## Homo sapiens Mitochondrial mRNA pseudouridine synthase RPUSD3 (RPUSD3) [Q6P087]

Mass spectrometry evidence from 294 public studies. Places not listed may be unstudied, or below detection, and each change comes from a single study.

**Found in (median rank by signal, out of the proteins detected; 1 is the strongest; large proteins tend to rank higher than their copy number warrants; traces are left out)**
* soleus muscle	#280 of 3600 (1 study)
* LGG275 astrocytoma cells	#770 of 5300 (1 study)
* anterior lens capsule	#1200 of 5500 (1 study)
* H460 cells	#1300 of 6500 (1 study)
* brainstem organoids	#1300 of 3000 (1 study)
* VL-17A cells	#2000 of 6100 (1 study)
* SK-N-BE(2) cells	#2200 of 7600 (1 study)
* LP-1 cells	#2500 of 8100 (1 study)
* liver metastasis	#2400 of 7000 (1 study)
* MEL202 R625G-DEG cells	#2900 of 7900 (1 study)
* 22Rv1 cells	#2800 of 7000 (2 studies, 2100 to 3400)
* prostate cancer cells	#3000 of 8400 (2 studies, 1100 to 5000)
* N/TERT-1 keratinocytes	#2800 of 6900 (1 study)
* SEM cells	#3100 of 8100 (1 study)
* LS174T cells	#2700 of 6000 (1 study)
* iPSC-derived macrophages	#3400 of 9100 (1 study)
* Kasumi-1 cells	#2600 of 5200 (2 studies, 1900 to 3400)
* LNCaP cells	#3200 of 7700 (2 studies, 2200 to 4200)
* OV231 cells	#3100 of 7200 (1 study)
* JJN-3 cells	#3400 of 8400 (1 study)
* cultured cancer cells	#3400 of 8300 (1 study)
* SW1463 cells	#3500 of 8600 (1 study)
* OCI-Ly1 cells	#3400 of 7900 (1 study)
* MFM223 and MDA-MB-231 cells	#3200 of 6900 (1 study)
* SK-MEL-28 cells	#4100 of 11000 (1 study)
* mesenchymal stem cells	#3200 of 6800 (1 study)
* HepG2 cells	#3400 of 7400 (14 studies, middle half 2700 to 4200)
* H1299 cells	#3400 of 7500 (2 studies, 3200 to 3700)
* 1321N1 cells	#4200 of 11000 (1 study)
* HEK293T cells	#3400 of 7100 (19 studies, middle half 3100 to 4500)
* proximal tubular epithelial cells	#3200 of 6400 (1 study)
* iPSC-derived cardiomyocytes	#4300 of 11000 (1 study)
* RC-K8 cells	#3600 of 7800 (1 study)
* LS180 cells	#4200 of 11000 (1 study)
* HL-60 cells	#3100 of 5800 (2 studies, 2800 to 3400)
* LNCaP AI cells	#3300 of 6700 (1 study)
* THP-1 cells	#3300 of 6400 (1 study)
* A549 cells (Homo sapiens with Influenza A virus)	#3800 of 8600 (3 studies, 1300 to 4000)
* lung	#3800 of 8800 (1 study)
* EOL-1 cells	#3200 of 5900 (1 study)
* embryonic stem cells	#3500 of 7200 (5 studies, 1700 to 5400)
* MV4-11 cells	#3600 of 7400 (3 studies, 2900 to 5200)
* K029A cells	#3400 of 6600 (1 study)
* HCT116 cells	#3500 of 6700 (12 studies, middle half 3100 to 3800)
* U2OS cells	#3700 of 7600 (7 studies, 3100 to 5800)
* MD55A3 cells	#3800 of 7700 (1 study)
* H441 cells	#3800 of 7700 (2 studies, 2600 to 4900)
* HAP1 cells	#3600 of 7000 (8 studies, middle half 2000 to 4600)
* A549 cells (Homo sapiens with Simian adenovirus Y25 with Severe acute respiratory syndrome coronavirus 2)	#3500 of 6400 (1 study)
* CD4+ T cells	#3900 of 7700 (2 studies, 2600 to 5100)
* PEO1 cells	#3500 of 6300 (1 study)
* HEK293 cells	#3800 of 7200 (21 studies, middle half 3100 to 4500)
* KG-1 cells	#3500 of 6000 (1 study)
* Hs 578T cells	#3400 of 5800 (1 study)
* OPM-2 cells	#4100 of 8100 (1 study)
* Huh7 cells	#3900 of 7600 (7 studies, 3300 to 4900)
* Huh7 cells (Homo sapiens with Severe acute respiratory syndrome coronavirus 2)	#4000 of 7600 (1 study)
* Ramos cells	#3700 of 6700 (2 studies, 3300 to 4200)
* 293T cells	#4000 of 7600 (1 study)
* RKO cells	#3900 of 7300 (3 studies, 3900 to 4200)
* Huh7 cells (Homo sapiens with MERS coronavirus)	#3800 of 6900 (1 study)
* RS4;11 cells	#3500 of 5800 (1 study)
* KMS-34 cells	#3100 of 4700 (1 study)
* 293T cells (Homo sapiens with Severe acute respiratory syndrome coronavirus 2)	#4000 of 7600 (1 study)
* RD cells	#4100 of 7700 (2 studies, 2700 to 5400)
* T-REx-293 cells	#4400 of 8900 (1 study)
* NALM-6 cells	#4200 of 8100 (1 study)
* KM12L4a cells	#3500 of 5600 (1 study)
* pancreatic cancer cells	#3600 of 5900 (2 studies, 2400 to 4700)
* QBI-293 cells	#3900 of 7000 (1 study)
* WM239A cells	#3900 of 7200 (1 study)
* OE33 cells	#3500 of 5500 (1 study)
* KYSE-270 cells	#4300 of 8300 (1 study)
* MM.1S cells	#3700 of 6200 (4 studies, 3000 to 4400)
* A549 cells	#4100 of 7400 (15 studies, middle half 3200 to 4600)
* OV81.2 cells	#4000 of 7200 (1 study)
* neural stem cells	#4400 of 8400 (2 studies, 2200 to 6500)
* iPSC-derived neurons	#4300 of 8100 (3 studies, 3900 to 4300)
* Hep3B2.1-7 cells	#3900 of 6600 (1 study)
* HT-29 cells	#4300 of 8300 (4 studies, 3800 to 6500)
* HMC3 cells	#4300 of 8100 (2 studies, 3800 to 4800)
* Mast97 cells	#4500 of 8700 (1 study)
* mobilized peripheral blood CD34+ cells	#4400 of 8300 (1 study)
* SNU-423 cells	#3900 of 6600 (1 study)
* Huh7 cells (Homo sapiens with SARS coronavirus)	#3900 of 6500 (1 study)
* HEL92.1.7 cells	#3800 of 5800 (1 study)
* SKM-1 cells	#3800 of 6000 (1 study)
* induced pluripotent stem cells	#4400 of 7800 (9 studies, middle half 3200 to 5100)
* gastric cancer cell lines	#4300 of 7500 (1 study)
* Jurkat cells	#4400 of 8000 (4 studies, 3900 to 5700)
* K562 cells	#4300 of 7700 (7 studies, 2600 to 5100)
* cancer cell lines	#4200 of 7300 (1 study)
* Panc 10.05 cells	#3700 of 5500 (1 study)
* SU.86.86 cells	#4400 of 7900 (1 study)
* MDA-MB-231 cells	#4100 of 6600 (7 studies, 3200 to 6000)
* patient-derived tumoroids	#4100 of 6600 (1 study)
* A-498 cells	#4300 of 7400 (1 study)
* kidney tubulointerstitium	#4100 of 6800 (1 study)
* A2780 cells	#4400 of 7600 (2 studies, 4200 to 4600)
* SET-2 cells	#3900 of 5900 (1 study)
* THP-1 macrophages (Homo sapiens with Vaccinia virus)	#4300 of 7200 (1 study)
* jejunal enteroids	#4200 of 6700 (1 study)
* U-87 MG cells	#4500 of 7900 (2 studies, 4500 to 4600)
* A375 cells	#4600 of 8000 (4 studies, 3300 to 5100)
* MIA PaCa-2 cells	#4200 of 6900 (4 studies, 2600 to 4500)
* MDA-MB-468 cells	#4800 of 8800 (2 studies, 4200 to 5300)
* TEX cells	#4200 of 6800 (1 study)
* colon organoids	#4400 of 7500 (1 study)
* SK-MEL-2 cells	#4100 of 6600 (1 study)
* PANC-1 cells	#4300 of 7200 (4 studies, 3400 to 4700)
* HT-1080 cells	#4800 of 8500 (2 studies, 4400 to 5100)
* leukemic stem/progenitor cells	#4600 of 7800 (1 study)
* blastocyst	#3900 of 5800 (1 study)
* SIG-M5 cells	#4000 of 5800 (1 study)
* KM12SM cells	#4300 of 6700 (1 study)
* SH-SY5Y cells	#5000 of 9000 (6 studies, 4200 to 6000)
* NCI-H929 cells	#4800 of 8500 (1 study)
* D283 Med cells	#5100 of 9600 (1 study)
* MelJuSo cells	#4300 of 6700 (1 study)
* THP-1 macrophages	#4400 of 7100 (1 study)
* SW480 cells	#4500 of 7500 (4 studies, 3000 to 5800)
* MAST109 cells	#4900 of 8700 (1 study)
* ME-1 cells	#4000 of 5800 (1 study)
* HEK293 Flp-In cells	#4800 of 8400 (1 study)
* U937 cells	#4000 of 5800 (2 studies, 3000 to 5000)
* KCNR cells	#4900 of 8700 (1 study)
* MCF-7 cells	#4700 of 7800 (9 studies, middle half 4000 to 4700)
* PC-3 cells	#4600 of 7600 (3 studies, 2900 to 5200)
* T-ALL cells	#4600 of 7500 (1 study)
* kidney	#4300 of 6400 (1 study)
* SUM159PT cells	#4600 of 7200 (1 study)
* A549-ACE2 cells	#4300 of 6300 (1 study)
* LS1034 cells	#4900 of 7900 (1 study)
* T47D cells	#4600 of 6900 (1 study)
* HFFF2 cells (Homo sapiens with Human betaherpesvirus 5)	#4600 of 6800 (1 study)
* Flp-In 293 cells	#4900 of 7700 (1 study)
* glioma stem cells	#4700 of 7000 (1 study)
* MCF10A cells	#4800 of 7400 (3 studies, 4200 to 6500)
* Calu-3 cells	#4800 of 7400 (1 study)
* TT cells	#5000 of 8100 (1 study)
* DAOY cells	#4700 of 7000 (1 study)
* CD34+ hematopoietic stem/progenitor cells	#4700 of 7000 (1 study)
* trophectoderm-like cells	#5300 of 8600 (1 study)
* AML cells	#4600 of 6600 (1 study)
* embryoid bodies	#4800 of 7200 (1 study)
* BLM cells	#5000 of 7700 (1 study)
* hTERT RPE-1 cells	#4800 of 7100 (1 study)
* hESC-derived organoids	#4800 of 7200 (1 study)
* lymphoma cell lines	#5500 of 9100 (1 study)
* EA.hy926 cells	#5100 of 7900 (2 studies, 4300 to 6000)
* glioblastoma cells	#5400 of 8700 (2 studies, 4300 to 6500)
* DLD-1 cells	#5600 of 9300 (2 studies, 5400 to 5800)
* OVCAR-3 cells	#5400 of 8700 (2 studies, 4500 to 6300)
* Calu-3 cells (Homo sapiens with Severe acute respiratory syndrome coronavirus 2)	#5000 of 7400 (1 study)
* MCF7 and T47D cells	#5100 of 7400 (1 study)
* NCI-H1975 cells	#5300 of 7900 (1 study)
* HMy2.C1R cells	#5200 of 7700 (1 study)
* NCI-H2030 cells	#5300 of 7900 (1 study)
* Caco-2 cells (Homo sapiens with Severe acute respiratory syndrome coronavirus 2)	#5100 of 7400 (1 study)
* PSN1 cells	#5700 of 8900 (1 study)
* A431 cells	#5400 of 7900 (1 study)
* induced neurons	#5400 of 8000 (2 studies, 4000 to 6800)
* foreskin fibroblasts	#5700 of 8800 (1 study)
* LPS141 cells	#5600 of 8200 (1 study)
* SK-MEL-147 cells	#5500 of 8000 (1 study)
* endothelial colony forming cells	#5700 of 8300 (1 study)
* NCI-H660 cells	#6100 of 9500 (1 study)
* IMR-90 cells	#5800 of 8500 (1 study)
* SNU-C5 cells (Homo sapiens with Escherichia coli)	#6100 of 9100 (1 study)
* Merkel cell carcinoma xenograft tumor (Homo sapiens with Mus musculus)	#7100 of 11000 (1 study)

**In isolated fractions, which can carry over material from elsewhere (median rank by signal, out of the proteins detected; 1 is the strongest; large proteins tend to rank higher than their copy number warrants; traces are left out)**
* K562 cells, mitochondria	#480 of 3100 (1 study)
* HEK293T cells, mitochondria	#610 of 2800 (1 study)
* HEK293 cells, mitochondria	#1100 of 4200 (3 studies, 310 to 1700)

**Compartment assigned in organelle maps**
* mitochondrion	U2OS cells, Flp-In 293 cells, liver, HEK293 cells, SGBS adipocytes, THP-1 cells, A549 cells

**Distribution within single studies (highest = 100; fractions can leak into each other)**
* HCC1143 cells 100, CAL-51 cells 67, MDA-MB-157 cells 65, HCC38 cells 63, down to BT-20 cells 52
* HCC2157 cells 100, HCC1599 cells 90, HCC1937 cells 82, SUM185PE cells 73, down to MDA-MB-453 cells 56
* ALL-PO cells 100, SEM cells 88, TMD5 cells 78, COG-LL-356h cells 77, down to CCRF-HSB-2 cells 34
* KYSE-270 cells 100, SU.86.86 cells 86, TT cells 66, COR-L24 cells 31
* K562 cells 100, SK-MEL-2 cells 94, Jurkat cells 89, MCF7 cells 64, down to SK-MEL-147 cells 37
* fractions of MDA-MB-231 cells: motile vesicles 100, blebbisomes 74, large extracellular vesicles 36, small extracellular vesicles 11

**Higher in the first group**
* human 22Rv1 prostate cancer cells vs human RWPE-1 benign prostate epithelial cells; 22Rv1 prostate cancer cells vs benign RWPE-1 cells, both in MEM: 1.6-fold (n=3)
* primary B cells isolated from human peripheral blood and cultured; EBV infection (4 days) vs uninfected: 1.8-fold (n=3)
* primary B cells isolated from human peripheral blood and cultured; EBV infection (7 days) vs uninfected: 1.6-fold (n=3)
* human FreeStyle 293-F (HEK293) suspension cells; AAV5 triple transfection (72 h) vs mock transfection: 2.5-fold (n=3)
* human induced pluripotent stem cells 201B7 vs human dermal fibroblasts HDF1388 in culture; iPSC 201B7 vs parental dermal fibroblasts: 2.7-fold (n=3)
* human NGN3-inducible iPSC-derived neurons (NGN3m line) differentiated in culture; day 5 vs day 3 of doxycycline-induced NGN3 differentiation: 2.3-fold (n=3)
* human Ff-I01 iPSCs differentiated into hepatocyte-like cells in 2D culture; day 17 of differentiation vs day 0 iPSCs: 1.9-fold (n=2)
* human LM3 hepatocellular carcinoma cells; MALAT1 knockdown vs negative control: quantified only in MALAT1 knockdown (n=3)
* human LNCaP prostate cancer cells vs human RWPE-1 benign prostate epithelial cells; LNCaP prostate cancer cells vs benign RWPE-1 cells, both in MEM: 1.6-fold (n=3)
* human MDA-MB-231 triple-negative breast cancer cells; radioresistant vs parental (radiosensitive): 2.5-fold (n=3)
* human MIA PaCa-2 pancreatic cancer cells; JPH203 vs untreated: 1.5-fold (n=3)
* pancreatic cells differentiated in vitro from human embryonic stem cell line HUES8; day 59 duct-like organoids vs day 13 pancreatic progenitors: 1.3-fold (n=3)

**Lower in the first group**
* cultured human cancer cells; IMT1 (48 h) vs untreated: 1.5-fold (n=5)
* cultured human cells; Toxoplasma gondii infection vs uninfected: 2.8-fold (n=6)
* cultured human cells; covalent PIN1 inhibitor CL41 vs DMSO: 1.6-fold (n=2)
* cultured human cells; covalent PIN1 inhibitor CL71 vs DMSO: 1.5-fold (n=2)
* human neural stem cells differentiated in culture for 14 days vs human neural stem cells in culture; 14 days of differentiation (PBS) vs undifferentiated: 1.5-fold (n=3)
* FACS-sorted erythroid cells from in vitro differentiation of human CD34+ hematopoietic stem and progenitor cells; polychromatophilic stage vs late basophilic stage: 1.7-fold (n=4)
* human HCT-116 colon cancer cells; CB039 (24 h) vs DMSO: 1.5-fold (n=4)
* human HCT116 cells; indisulam (24 h) vs DMSO: 2.2-fold (n=6)
* human HEK293 cells; COX6B1 knockout vs wild type: 2.5-fold (n=3)
* human HEK293 cells; ATP5F1B knockout vs wild type: 2.6-fold (n=3)
* human HEK cells with inducible His-tagged SPG7; doxycycline-induced SPG7 E409Q vs uninduced (DMSO): 2-fold (n=5)
* human HEK293T cells; chronic heat stress 39 °C for 1 day vs 37 °C, wild type: 1.5-fold (n=3)
* human HEK293T cells; chronic heat stress 39 °C for 1 day vs 37 °C, Hsp90α knockout: 2.1-fold (n=3)
* human HEK293T cells; chronic heat stress 39 °C for 4 days vs 37 °C, Hsp90α knockout: 2.1-fold (n=3)
* human HEK293T cells; chronic heat stress 39 °C for 1 day vs 37 °C, Hsp90β knockout: 2.2-fold (n=3)
* human HEK293T cells; chronic heat stress 39 °C for 4 days vs 37 °C, Hsp90β knockout: 2-fold (n=3)
* CD34-positive hematopoietic stem cells from mobilized peripheral blood of healthy donors, expanded in vitro; 14 days on 2D polystyrene vs day 0: 1.9-fold (n=4)
* human HT-1080 fibrosarcoma cells; elesclomol with CuCl2 vs vehicle (DMSO): 2.4-fold (n=3)
* proliferative early-passage human IMR90 lung fibroblasts; hydrogen peroxide (2 h, lysed 24 h later) vs untreated: 1.7-fold (n=3)
* induced hepatocytes differentiated from human iPSCs in culture vs human induced pluripotent stem cells; induced hepatocytes vs iPSCs, both control: 1.7-fold (n=5)
* H9 human embryonic stem cells differentiating into induced neurons by NGN2 induction; day 1 vs day 0 of neuronal differentiation: 1.7-fold (n=2)
* H9 human embryonic stem cells differentiating into induced neurons by NGN2 induction; day 2 vs day 0 of neuronal differentiation: 1.5-fold (n=2)
* H9 human embryonic stem cells differentiating into induced neurons by NGN2 induction; day 4 vs day 0 of neuronal differentiation: 2-fold (n=2)
* H9 human embryonic stem cells differentiating into induced neurons by NGN2 induction; day 6 vs day 0 of neuronal differentiation: 2.7-fold (n=2); this study has 3 more such comparisons
* human iPSC-derived endothelial cells vs human induced pluripotent stem cells; iPSC-derived endothelial cells (day 21) vs undifferentiated iPSCs: 2.7-fold (n=3)
* human induced pluripotent stem cells differentiated into keratinocytes in culture; day 17 of differentiation vs day 0: 1.8-fold (n=5)
* human KOLF2.1J iPSCs differentiated into neurons in culture; day 10 of neuronal differentiation vs undifferentiated iPSCs: 1.6-fold (n=5)
* human KOLF2.1J iPSCs differentiated into neurons in culture; day 14 of neuronal differentiation vs undifferentiated iPSCs: 1.6-fold (n=5)
* human KOLF2.1J iPSCs differentiated into neurons in culture; day 21 of neuronal differentiation vs undifferentiated iPSCs: 1.7-fold (n=5)
* human KOLF2.1J iPSCs differentiated into neurons in culture; day 28 of neuronal differentiation vs undifferentiated iPSCs: 3.1-fold (n=5)
* human NGN3-inducible iPSC-derived neurons (NGN3m line) differentiated in culture; day 1 vs day 0 of doxycycline-induced NGN3 differentiation: 1.9-fold (n=3)
* human NGN3-inducible iPSC-derived neurons (NGN3m line) differentiated in culture; day 3 vs day 0 of doxycycline-induced NGN3 differentiation: 1.9-fold (n=3)
* human Ff-I01 iPSCs differentiated into hepatocyte-like cells in 2D culture; day 7 of differentiation vs day 0 iPSCs: 1.4-fold (n=3)
* human Ff-I01 iPSCs differentiated into hepatocyte-like cells in 2D culture; day 9 of differentiation vs day 0 iPSCs: 1.6-fold (n=3)
* human jejunal enteroids derived from adult stem cells; apical-out suspension culture vs Matrigel culture, both in differentiation medium for 6 days: 1.8-fold (n=4)
* lysosomes isolated by Lyso-IP from human K562 CRISPRi cells (total lysosomal extract); ATP6V1E1 knockdown vs non-targeting control: 1.6-fold (n=3)
* human LUHMES cells differentiated towards neurons in culture; day 15 of differentiation vs day 0, wild type: 2.8-fold (n=3)
* human PANC-1 pancreatic cancer cells; RMC-7977 (168 h) vs DMSO: 1.5-fold (n=3)
* human PC3 cells; compound T (48 h) vs DMSO: 2.8-fold (n=3)
* human SEM B-cell acute lymphoblastic leukemia cells carrying an auxin-inducible degron on CTCF; CTCF degradation by IAA (12 h) vs untreated: 1.4-fold (n=3)
* human SEM B-cell acute lymphoblastic leukemia cells carrying an auxin-inducible degron on CTCF; CTCF degradation by IAA (24 h) vs untreated: 1.5-fold (n=3)
* human SEM B-cell acute lymphoblastic leukemia cells carrying an auxin-inducible degron on CTCF; CTCF degradation by IAA (48 h) vs untreated: 1.7-fold (n=3)
* in vitro differentiated human SGBS adipocytes; 10 µM TBBPA vs DMSO (8 days): 2-fold (n=4)
* human SH-SY5Y neuroblastoma cells; differentiated vs undifferentiated, wild type: quantified only in Undiff WT (n=3)
* human pluripotent stem cells differentiating into cerebral organoids; 8 days vs 0 min of differentiation: 1.3-fold (n=4)
* human U1 promonocytic cells latently infected with HIV-1; prostratin vs untreated: 1.6-fold (n=3)
* human U1 promonocytic cells latently infected with HIV-1; DON vs untreated: 1.4-fold (n=3)
* human U1 promonocytic cells latently infected with HIV-1; DON plus prostratin vs untreated: 1.6-fold (n=3)
* human VCaP prostate cancer cells after 2 days in hormone-deprived medium; 1 nM R1881 for 28 h vs DMSO: 1.9-fold (n=3)
* human WI-38 fibroblast cells; aging vs control: 2.3-fold

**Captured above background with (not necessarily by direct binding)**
* glutathione-Sepharose pull-downs from human 293T cell lysate; GST-Spike distal tail (1255-1273) pull-down vs GST alone: 15-fold (n=3)
* poly(A) RNA-bound proteins from mitochondria isolated from 4-thiouridine-labelled human HEK293e cells; UV crosslinked vs non-crosslinked: quantified only in crosslinked (n=3)
* GFP-Trap pull-downs from human HEK-293 T-REx Flp-In cells; GFP-METTL9 pull-down vs GFP alone: 7.6-fold (n=3)
* streptavidin pull-downs of biotinylated proteins from mitochondria of human HEK293 Flp-In T-REx cells expressing BirA* fusions; GTPBP8-BirA* vs mitochondrial targeting sequence-BirA* control: 5.2-fold (n=3)
* streptavidin pull-downs of biotinylated proteins from mitochondria of human HEK293 Flp-In T-REx cells expressing BirA* fusions; GTPBP8 S124A-BirA* vs mitochondrial targeting sequence-BirA* control: 4.7-fold (n=3)
* streptavidin pull-downs of biotin-labelled proteins from human HEK293 cells expressing mitochondrial matrix-targeted APEX2; MTS-APEX2 labelling pull-down vs negative control: 43-fold (n=3)
* anti-FLAG pull-downs from human HEK293T cells; NDUFAB1-FLAG pull-down vs wild-type control pull-down: 3-fold (n=3)
* streptavidin pull-downs of biotinylated proteins from human HEK293 T-REx cells expressing miniTurboID-V5; PRICKLE2 miniTurboID vs miniTurboID alone: 3.4-fold (n=5)

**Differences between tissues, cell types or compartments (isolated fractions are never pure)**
* Homo sapiens CD4+ T cells; nucleus vs cytosol, resting cells: 5-fold higher (n=3)
* Homo sapiens; HT-29 cells vs iPSCs: 1.3-fold lower (n=3)
* Homo sapiens; HUVECs vs iPSCs: 3.1-fold lower (n=3)
* sorted cells of the IDH1-mutant astrocytoma-derived line LGG275 after growth factor withdrawal; CD44-negative GLAST-negative oligodendrocyte-like cells vs CD44-positive GLAST-positive astrocyte-like cells: 1.6-fold lower (n=3)
* extracellular vesicles from human MDA-MB-231 breast cancer cells; MoVes vs small EVs: 8.9-fold higher (n=3)